Xenopus laevis XELAEV_18024007mg, Uncharacterized protein

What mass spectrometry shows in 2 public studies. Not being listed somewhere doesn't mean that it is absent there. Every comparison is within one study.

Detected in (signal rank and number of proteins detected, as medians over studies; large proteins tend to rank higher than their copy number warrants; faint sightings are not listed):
- D11 blastomere — rank 260 of 430 (1 study)
- oocytes — rank 1300 of 5100 (1 study)

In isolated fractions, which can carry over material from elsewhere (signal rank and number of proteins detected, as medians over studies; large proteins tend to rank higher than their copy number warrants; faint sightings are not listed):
- D11 blastomere, aspirated subcellular portion — rank 190 of 1200 (1 study)